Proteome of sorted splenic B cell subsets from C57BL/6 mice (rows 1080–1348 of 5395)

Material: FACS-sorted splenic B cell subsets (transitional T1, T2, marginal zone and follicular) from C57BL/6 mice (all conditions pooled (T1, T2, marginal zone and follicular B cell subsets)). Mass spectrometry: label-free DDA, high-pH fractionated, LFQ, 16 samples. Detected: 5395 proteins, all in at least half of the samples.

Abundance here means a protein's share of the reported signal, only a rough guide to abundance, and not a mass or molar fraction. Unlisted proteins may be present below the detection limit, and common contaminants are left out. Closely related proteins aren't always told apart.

Rank	Symbol	Accession	Description	Abundance (ppm)	Seen in
1080	Myg1	Q9JK81	MYG1 exonuclease	140	16/16
1081	Galk1	Q9R0N0	Galactokinase	140	16/16
1082	Cd38	P56528	ADP-ribosyl cyclase/cyclic ADP-ribose hydrolase 1	140	16/16
1083	Fnbp1	Q80TY0	Formin-binding protein 1	140	16/16
1084	Lypla2	Q9WTL7	Acyl-protein thioesterase 2	140	16/16
1085	Nup133	Q8R0G9	Nuclear pore complex protein Nup133	130	16/16
1086	Snrpg	P62309	Small nuclear ribonucleoprotein G	130	15/16
1087	Cpsf1	Q9EPU4	Cleavage and polyadenylation specificity factor subunit 1	130	16/16
1088	Arhgap1	Q5FWK3	Rho GTPase-activating protein 1	130	16/16
1089	Oxct1	Q9D0K2	Succinyl-CoA:3-ketoacid coenzyme A transferase 1, mitochondrial	130	16/16
1090	Snrpc	Q62241	U1 small nuclear ribonucleoprotein C	130	16/16
1091	Gmip	Q6PGG2	GEM-interacting protein	130	16/16
1092	Mtarc2	Q922Q1	Mitochondrial amidoxime reducing component 2	130	16/16
1093	Itgb2	P11835	Integrin beta-2	130	16/16
1094	Msh2	P43247	DNA mismatch repair protein Msh2	130	16/16
1095	Prpf3	Q922U1	U4/U6 small nuclear ribonucleoprotein Prp3	130	16/16
1096	Hsd17b11	Q9EQ06	Estradiol 17-beta-dehydrogenase 11	130	16/16
1097	Apeh	Q8R146	Acylamino-acid-releasing enzyme	130	16/16
1098	Card11	Q8CIS0	Caspase recruitment domain-containing protein 11	130	16/16
1099	Gls	D3Z7P3	Glutaminase kidney isoform, mitochondrial	130	16/16
1100	Ripor2	Q80U16	Rho family-interacting cell polarization regulator 2	130	16/16
1101	Scp2	P32020	Sterol carrier protein 2	130	16/16
1102	Msh6	P54276	DNA mismatch repair protein Msh6	130	16/16
1103	Psmd14	O35593	26S proteasome non-ATPase regulatory subunit 14	130	16/16
1104	Akap8	Q9DBR0	A-kinase anchor protein 8	130	16/16
1105	Afg2a	Q3UMC0	ATPase family gene 2 protein homolog A	130	16/16
1106	Abcf1	Q6P542	ATP-binding cassette sub-family F member 1	130	16/16
1107	Ipo7	Q9EPL8	Importin-7	130	16/16
1108	Sdhb	Q9CQA3	Succinate dehydrogenase [ubiquinone] iron-sulfur subunit, mitochondrial	130	16/16
1109	Dnaja1	P63037	DnaJ homolog subfamily A member 1	130	16/16
1110	Sacm1l	Q9EP69	Phosphatidylinositol-3-phosphatase SAC1	130	16/16
1111	Dazap1	Q9JII5	DAZ-associated protein 1	130	16/16
1112	Adk	P55264	Adenosine kinase	130	16/16
1113	Chchd3	Q9CRB9	MICOS complex subunit Mic19	130	16/16
1114	Arhgef2	Q60875	Rho guanine nucleotide exchange factor 2	130	16/16
1115	Helz2	E9QAM5	3'-5' exoribonuclease HELZ2	130	16/16
1116	Hdlbp	Q8VDJ3	Vigilin	130	16/16
1117	Aqr	Q8CFQ3	RNA helicase aquarius	130	16/16
1118	Eif1	P48024	Eukaryotic translation initiation factor 1	130	16/16
1119	Tpd52	Q62393	Tumor protein D52	130	16/16
1120	Pld4	Q8BG07	5'-3' exonuclease PLD4	130	16/16
1121	Crnkl1	P63154	Crooked neck-like protein 1	130	16/16
1122	Morc3	F7BJB9	MORC family CW-type zinc finger protein 3	130	16/16
1123	Umps	P13439	Uridine 5'-monophosphate synthase	130	16/16
1124	Ap3d1	O54774	AP-3 complex subunit delta-1	130	16/16
1125	Tsnax	Q9QZE7	Translin-associated protein X	130	16/16
1126	Ecpas	Q6PDI5	Proteasome adapter and scaffold protein ECM29	130	16/16
1127	Unc93b1	Q8VCW4	Protein unc-93 homolog B1	130	16/16
1128	Rps6ka1	P18653	Ribosomal protein S6 kinase alpha-1	130	16/16
1129	Pcnp	Q6P8I4	PEST proteolytic signal-containing nuclear protein	130	16/16
1130	Fkbp1a	P26883	Peptidyl-prolyl cis-trans isomerase FKBP1A	130	16/16
1131	Srsf10	Q9R0U0	Serine/arginine-rich splicing factor 10	130	16/16
1132	Xpo7	Q9EPK7	Exportin-7	130	16/16
1133	Fam98b	Q80VD1	Protein FAM98B	130	16/16
1134	Snap29	Q9ERB0	Synaptosomal-associated protein 29	130	16/16
1135	Nrdc	Q8BHG1	Nardilysin	130	16/16
1136	Arl8a	Q8VEH3	ADP-ribosylation factor-like protein 8A	130	16/16
1137	Dpf2	Q61103	Zinc finger protein ubi-d4	130	16/16
1138	Dok3	Q9QZK7	Docking protein 3	130	16/16
1139	Eif3f	Q9DCH4	Eukaryotic translation initiation factor 3 subunit F	130	16/16
1140	Snx3	O70492	Sorting nexin-3	130	16/16
1141	Lrrc47	Q505F5	Leucine-rich repeat-containing protein 47	120	16/16
1142	Atxn2l	Q7TQH0	Ataxin-2-like protein	120	16/16
1143	Lactb	Q9EP89	Serine beta-lactamase-like protein LACTB, mitochondrial	120	16/16
1144	Akap13	E9Q394	A-kinase anchor protein 13	120	16/16
1145	Pik3r4	Q8VD65	Phosphoinositide 3-kinase regulatory subunit 4	120	16/16
1146	Lrrfip1	Q3UZ39	Leucine-rich repeat flightless-interacting protein 1	120	16/16
1147	Itgal	P24063	Integrin alpha-L	120	16/16
1148	Lgals1	P16045	Galectin-1	120	16/16
1149	Crlf3	Q9Z2L7	Cytokine receptor-like factor 3	120	16/16
1150	Eif1ax	Q8BMJ3	Eukaryotic translation initiation factor 1A, X-chromosomal	120	16/16
1151	Herc4	Q6PAV2	Probable E3 ubiquitin-protein ligase HERC4	120	16/16
1152	Akr7a2	Q8CG76	Aflatoxin B1 aldehyde reductase member 2	120	16/16
1153	Nat10	Q8K224	RNA cytidine acetyltransferase	120	16/16
1154	Acadm	P45952	Medium-chain specific acyl-CoA dehydrogenase, mitochondrial	120	16/16
1155	Cybb	Q61093	NADPH oxidase 2	120	16/16
1156	Dennd4b	Q3U1Y4	DENN domain-containing protein 4B	120	16/16
1157	Nipbl	Q6KCD5	Nipped-B-like protein	120	16/16
1158	Psmb9	P28076	Proteasome subunit beta type-9	120	16/16
1159	Ahctf1	Q8CJF7	Protein ELYS	120	16/16
1160	Prrc2c	Q3TLH4	Protein PRRC2C	120	16/16
1161	Ap3b1	Q9Z1T1	AP-3 complex subunit beta-1	120	16/16
1162	Rpia	P47968	Ribose-5-phosphate isomerase	120	16/16
1163	Eif4e	P63073	Eukaryotic translation initiation factor 4E	120	16/16
1164	Sec11a	Q9R0P6	Signal peptidase complex catalytic subunit SEC11A	120	16/16
1165	Cops2	P61202	COP9 signalosome complex subunit 2	120	16/16
1166	Dync1li1	Q8R1Q8	Cytoplasmic dynein 1 light intermediate chain 1	120	16/16
1167	Rab4b	Q91ZR1	Ras-related protein Rab-4B	120	16/16
1168	Gimap1	P70224	GTPase IMAP family member 1	120	16/16
1169	Prdx3	P20108	Thioredoxin-dependent peroxide reductase, mitochondrial	120	16/16
1170	Hck	P08103	Tyrosine-protein kinase HCK	120	16/16
1171	Stmn1	P54227	Stathmin	120	16/16
1172	Eif4g2	Q62448	Eukaryotic translation initiation factor 4 gamma 2	120	16/16
1173	Cdc40	Q9DC48	Pre-mRNA-processing factor 17	120	16/16
1174	Cisd2	Q9CQB5	CDGSH iron-sulfur domain-containing protein 2	120	16/16
1175	Apobec3	Q99J72	DNA dC->dU-editing enzyme APOBEC-3	120	16/16
1176	Nmt1	O70310	Glycylpeptide N-tetradecanoyltransferase 1	120	16/16
1177	Echs1	Q8BH95	Enoyl-CoA hydratase, mitochondrial	120	16/16
1178	Trp53i11	Q4QQM4	Tumor protein p53-inducible protein 11	120	16/16
1179	RTRAF	Q9CQE8	RNA transcription, translation and transport factor protein	120	16/16
1180	Rnpep	Q8VCT3	Aminopeptidase B	120	16/16
1181	Crkl	P47941	Crk-like protein	120	16/16
1182	Gimap9	G3X987	GTPase IMAP family member 9	120	16/16
1183	Ndufv2	Q9D6J6	NADH dehydrogenase [ubiquinone] flavoprotein 2, mitochondrial	120	16/16
1184	Ddx18	Q8K363	ATP-dependent RNA helicase DDX18	120	16/16
1185	Stt3a	P46978	Dolichyl-diphosphooligosaccharide--protein glycosyltransferase subunit STT3A	120	16/16
1186	Pfkp	Q9WUA3	ATP-dependent 6-phosphofructokinase, platelet type	120	16/16
1187	Tmsb10	Q6ZWY8	Thymosin beta-10	120	12/16
1188	Sugt1	Q9CX34	Protein SGT1 homolog	120	16/16
1189	Nhp2	Q9CRB2	H/ACA ribonucleoprotein complex subunit 2	120	16/16
1190	Cdk11b	P24788	Cyclin-dependent kinase 11B	120	16/16
1191	Zmpste24	Q80W54	CAAX prenyl protease 1 homolog	120	16/16
1192	Nup214	Q80U93	Nuclear pore complex protein Nup214	120	16/16
1193	B2m	P01887	Beta-2-microglobulin	120	16/16
1194	Rufy1	Q8BIJ7	RUN and FYVE domain-containing protein 1	120	16/16
1195	Vps4b	P46467	Vacuolar protein sorting-associated protein 4B	120	16/16
1196	Zc3hav1	Q3UPF5	Zinc finger CCCH-type antiviral protein 1	120	16/16
1197	Flii	Q9JJ28	Protein flightless-1 homolog	120	16/16
1198	Rela	Q04207	Transcription factor p65	120	16/16
1199	Ak3	Q9WTP7	GTP:AMP phosphotransferase AK3, mitochondrial	120	16/16
1200	Luc7l3	Q5SUF2	Luc7-like protein 3	120	16/16
1201	Agk	Q9ESW4	Acylglycerol kinase, mitochondrial	120	16/16
1202	Xab2	Q9DCD2	Pre-mRNA-splicing factor SYF1	120	16/16
1203	Lsm4	Q9QXA5	U6 snRNA-associated Sm-like protein LSm4	120	16/16
1204	Ptgr1	Q91YR9	Prostaglandin reductase 1	120	10/16
1205	Polr2e	Q80UW8	DNA-directed RNA polymerases I, II, and III subunit RPABC1	120	16/16
1206	Ide	Q9JHR7	Insulin-degrading enzyme	120	16/16
1207	Pgp	Q8CHP8	Glycerol-3-phosphate phosphatase	120	16/16
1208	Aldh3a2	P47740	Aldehyde dehydrogenase family 3 member A2	120	16/16
1209	Vps29	Q9QZ88	Vacuolar protein sorting-associated protein 29	120	16/16
1210	Pqbp1	Q91VJ5	Polyglutamine-binding protein 1	120	16/16
1211	Rbm17	Q8JZX4	Splicing factor 45	120	16/16
1212	Usp24	B1AY13	Ubiquitin carboxyl-terminal hydrolase 24	120	16/16
1213	Srsf11	Q3UIX4	Serine and arginine-rich splicing factor 11	120	16/16
1214	Sumo1	P63166	Small ubiquitin-related modifier 1	120	16/16
1215	Papola	Q61183	Poly(A) polymerase alpha	120	16/16
1216	Cdkn2aip	Q8BI72	CDKN2A-interacting protein	120	16/16
1217	Xrcc6	P23475	X-ray repair cross-complementing protein 6	120	16/16
1218	Sephs1	Q8BH69	Selenide, water dikinase 1	110	16/16
1219	Wdr82	Q8BFQ4	WD repeat-containing protein 82	110	16/16
1220	Rpl36	P47964	Large ribosomal subunit protein eL36	110	16/16
1221	Uchl3/Uchl4	Q9JKB1	Ubiquitin carboxyl-terminal hydrolase isozyme L3	110	16/16
1222	H2-DMb1	P35737	Class II histocompatibility antigen, M beta 1 chain	110	16/16
1223	Drg1	P32233	Developmentally-regulated GTP-binding protein 1	110	16/16
1224	Uqcrq	Q9CQ69	Cytochrome b-c1 complex subunit 8	110	16/16
1225	Pgm1	Q9D0F9	Phosphoglucomutase-1	110	16/16
1226	Manf	Q9CXI5	Mesencephalic astrocyte-derived neurotrophic factor	110	16/16
1227	Ctsz	Q9WUU7	Cathepsin Z	110	16/16
1228	Eed	Q921E6	Polycomb protein EED	110	16/16
1229	Ifi30	Q9ESY9	Gamma-interferon-inducible lysosomal thiol reductase	110	16/16
1230	Fli1	P26323	Friend leukemia integration 1 transcription factor	110	16/16
1231	Cstf3	Q99LI7	Cleavage stimulation factor subunit 3	110	16/16
1232	Cstf2	Q8BIQ5	Cleavage stimulation factor subunit 2	110	16/16
1233	Rab18	P35293	Ras-related protein Rab-18	110	16/16
1234	Aldh18a1	Q9Z110	Delta-1-pyrroline-5-carboxylate synthase	110	16/16
1235	Pcmt1	P23506	Protein-L-isoaspartate(D-aspartate) O-methyltransferase	110	16/16
1236	Wdr5	P61965	WD repeat-containing protein 5	110	16/16
1237	Ube2m	P61082	NEDD8-conjugating enzyme Ubc12	110	16/16
1238	Baz1a	O88379	Bromodomain adjacent to zinc finger domain protein 1A	110	16/16
1239	Unc13d	B2RUP2	Protein unc-13 homolog D	110	16/16
1240	Pkn1	P70268	Serine/threonine-protein kinase N1	110	16/16
1241	Rbm12	Q8R4X3	RNA-binding protein 12	110	16/16
1242	Myl6	Q60605	Myosin light polypeptide 6	110	16/16
1243	Rps24	P62849	Small ribosomal subunit protein eS24	110	16/16
1244	Tbca	P48428	Tubulin-specific chaperone A	110	16/16
1245	Lgals9	O08573	Galectin-9	110	16/16
1246	Rnps1	Q99M28	RNA-binding protein with serine-rich domain 1	110	16/16
1247	Ppwd1	Q8CEC6	Peptidylprolyl isomerase domain and WD repeat-containing protein 1	110	16/16
1248	Ugp2	Q91ZJ5	UTP--glucose-1-phosphate uridylyltransferase	110	16/16
1249	Cope	O89079	Coatomer subunit epsilon	110	16/16
1250	Ablim1	Q8K4G5	Actin-binding LIM protein 1	110	16/16
1251	Phip	Q8VDD9	PH-interacting protein	110	16/16
1252	Fgd2	Q8BY35	FYVE, RhoGEF and PH domain-containing protein 2	110	16/16
1253	RtcA	Q9D7H3	RNA 3'-terminal phosphate cyclase	110	16/16
1254	Bpnt1	Q9Z0S1	3'(2'),5'-bisphosphate nucleotidase 1	110	16/16
1255	FAM120A	Q6A0A9	Constitutive coactivator of PPAR-gamma-like protein 1	110	16/16
1256	Cul4b	A2A432	Cullin-4B	110	16/16
1257	Fis1	Q9CQ92	Mitochondrial fission 1 protein	110	16/16
1258	Stx7	O70439	Syntaxin-7	110	16/16
1259	Eps15	P42567	Epidermal growth factor receptor substrate 15	110	16/16
1260	Atad3a	Q925I1	ATPase family AAA domain-containing protein 3A	110	16/16
1261	Dnttip2	Q8R2M2	Deoxynucleotidyltransferase terminal-interacting protein 2	110	16/16
1262	Hba	P01942	Hemoglobin subunit alpha	110	16/16
1263	Pbrm1	Q8BSQ9	Protein polybromo-1	110	16/16
1264	Snx9	Q91VH2	Sorting nexin-9	110	16/16
1265	Etfdh	Q921G7	Electron transfer flavoprotein-ubiquinone oxidoreductase, mitochondrial	110	16/16
1266	Ap2m1	P84091	AP-2 complex subunit mu	110	16/16
1267	Aip	O08915	AH receptor-interacting protein	110	16/16
1268	Ndufb10	Q9DCS9	NADH dehydrogenase [ubiquinone] 1 beta subcomplex subunit 10	110	16/16
1269	Dido1	Q8C9B9	Death-inducer obliterator 1	110	16/16
1270	Oxsr1	Q6P9R2	Serine/threonine-protein kinase OSR1	110	16/16
1271	Nup160	Q9Z0W3	Nuclear pore complex protein Nup160	110	16/16
1272	Ebna1bp2	Q9D903	Probable rRNA-processing protein EBP2	110	16/16
1273	Cdc73	Q8JZM7	Parafibromin	110	16/16
1274	Npm3	Q9CPP0	Nucleoplasmin-3	110	16/16
1275	Trim25	Q61510	E3 ubiquitin/ISG15 ligase TRIM25	110	16/16
1276	Znf706	Q9D115	Zinc finger protein 706	110	16/16
1277	Ikbkb	O88351	Inhibitor of nuclear factor kappa-B kinase subunit beta	110	16/16
1278	Tbl1xr1	Q8BHJ5	F-box-like/WD repeat-containing protein TBL1XR1	110	16/16
1279	P06330	P06330	Ig heavy chain V region AC38 205.12	110	16/16
1280	Hsd17b12	O70503	Very-long-chain 3-oxoacyl-CoA reductase	110	16/16
1281	Pycr2	Q922Q4	Pyrroline-5-carboxylate reductase 2	110	16/16
1282	Cpne3	Q8BT60	Copine-3	110	16/16
1283	Nolc1	E9Q5C9	Nucleolar and coiled-body phosphoprotein 1	110	16/16
1284	Znf22	Q9ERU3	Zinc finger protein 22	110	16/16
1285	Gbp3	Q61107	Guanylate-binding protein 3	110	16/16
1286	Ckap4	Q8BMK4	Cytoskeleton-associated protein 4	110	16/16
1287	Rbm15	Q0VBL3	RNA-binding protein 15	110	16/16
1288	G3bp1	P97855	Ras GTPase-activating protein-binding protein 1	110	16/16
1289	Tm9sf2	P58021	Transmembrane 9 superfamily member 2	110	16/16
1290	Pmpcb	Q9CXT8	Mitochondrial-processing peptidase subunit beta	110	16/16
1291	Sec23b	Q9D662	Protein transport protein Sec23B	110	16/16
1292	Ywhab	Q9CQV8	14-3-3 protein beta/alpha	110	16/16
1293	Irgm1	Q60766	Immunity-related GTPase family M protein 1	110	16/16
1294	Psmb7	P70195	Proteasome subunit beta type-7	110	16/16
1295	Cr2	P19070	Complement receptor type 2	110	16/16
1296	Vcpip1	Q8CDG3	Deubiquitinating protein VCPIP1	110	16/16
1297	Apbb1ip	Q8R5A3	Amyloid beta A4 precursor protein-binding family B member 1-interacting protein	110	16/16
1298	Srp72	F8VQC1	Signal recognition particle subunit SRP72	110	16/16
1299	Timm44	O35857	Mitochondrial import inner membrane translocase subunit TIM44	110	16/16
1300	Pum3	Q8BKS9	Pumilio homolog 3	100	16/16
1301	Vrk3	Q8K3G5	Serine/threonine-protein kinase VRK3	100	16/16
1302	Ddi2	A2ADY9	Protein DDI1 homolog 2	100	16/16
1303	Znf638	Q61464	Zinc finger protein 638	100	16/16
1304	Atp13a1	Q9EPE9	Endoplasmic reticulum transmembrane helix translocase	100	16/16
1305	Bzw2	Q91VK1	eIF5-mimic protein 1	100	16/16
1306	Rock1	P70335	Rho-associated protein kinase 1	100	16/16
1307	Sting1	Q3TBT3	Stimulator of interferon genes protein	100	16/16
1308	Znf512	Q69Z99	Zinc finger protein 512	100	16/16
1309	Rasgrp2	Q9QUG9	RAS guanyl-releasing protein 2	100	16/16
1310	Adss2	P46664	Adenylosuccinate synthetase isozyme 2	100	16/16
1311	Idh1	O88844	Isocitrate dehydrogenase [NADP] cytoplasmic	100	16/16
1312	Psmd8	Q9CX56	26S proteasome non-ATPase regulatory subunit 8	100	16/16
1313	Vapb	Q9QY76	Vesicle-associated membrane protein-associated protein B	100	16/16
1314	Msra	Q9D6Y7	Mitochondrial peptide methionine sulfoxide reductase	100	16/16
1315	Stat6	P52633	Signal transducer and transcription activator 6	100	16/16
1316	Pafah1b2	Q61206	Platelet-activating factor acetylhydrolase IB subunit alpha2	100	16/16
1317	Srrm1	Q52KI8	Serine/arginine repetitive matrix protein 1	100	16/16
1318	Itpa	Q9D892	Inosine triphosphate pyrophosphatase	100	16/16
1319	Gdi1	P50396	Rab GDP dissociation inhibitor alpha	100	16/16
1320	Stat5a	P42230	Signal transducer and activator of transcription 5A	100	16/16
1321	Aprt	P08030	Adenine phosphoribosyltransferase	100	16/16
1322	Jup	Q02257	Junction plakoglobin	100	16/16
1323	Csnk2b	P67871	Casein kinase II subunit beta	100	16/16
1324	Ssr4	Q62186	Translocon-associated protein subunit delta	100	16/16
1325	Uba7	Q9DBK7	Ubiquitin-like modifier-activating enzyme 7	100	16/16
1326	Arf6	P62331	ADP-ribosylation factor 6	100	16/16
1327	Ckap5	A2AGT5	Cytoskeleton-associated protein 5	100	16/16
1328	Ubap2l	Q80X50	Ubiquitin-associated protein 2-like	100	16/16
1329	Ndufa13	Q9ERS2	NADH dehydrogenase [ubiquinone] 1 alpha subcomplex subunit 13	100	16/16
1330	Aimp1	P31230	Aminoacyl tRNA synthase complex-interacting multifunctional protein 1	100	16/16
1331	Septin2	P42208	Septin-2	100	16/16
1332	Get3	O54984	ATPase GET3	100	16/16
1333	Rtf1	A2AQ19	RNA polymerase-associated protein RTF1 homolog	100	16/16
1334	Sorl1	O88307	Sortilin-related receptor	100	16/16
1335	Rps6ka5	Q8C050	Ribosomal protein S6 kinase alpha-5	100	16/16
1336	Ppp6r3	Q922D4	Serine/threonine-protein phosphatase 6 regulatory subunit 3	100	16/16
1337	Hadh	Q61425	Hydroxyacyl-coenzyme A dehydrogenase, mitochondrial	100	16/16
1338	Psme3	P61290	Proteasome activator complex subunit 3	100	16/16
1339	Xrcc5	P27641	X-ray repair cross-complementing protein 5	100	16/16
1340	Polr2c	P97760	DNA-directed RNA polymerase II subunit RPB3	100	16/16
1341	Gps1	Q99LD4	COP9 signalosome complex subunit 1	100	16/16
1342	Ctdp1	Q7TSG2	RNA polymerase II subunit A C-terminal domain phosphatase	100	16/16
1343	Pdlim1	O70400	PDZ and LIM domain protein 1	100	16/16
1344	Gatad2a	Q8CHY6	Transcriptional repressor p66 alpha	100	16/16
1345	Afg3l2	Q8JZQ2	Mitochondrial inner membrane m-AAA protease component AFG3L2	100	16/16
1346	Zc3h18	Q0P678	Zinc finger CCCH domain-containing protein 18	100	16/16
1347	Tpd52l2	Q9CYZ2	Tumor protein D54	100	16/16
1348	Ethe1	Q9DCM0	Persulfide dioxygenase ETHE1, mitochondrial	99	16/16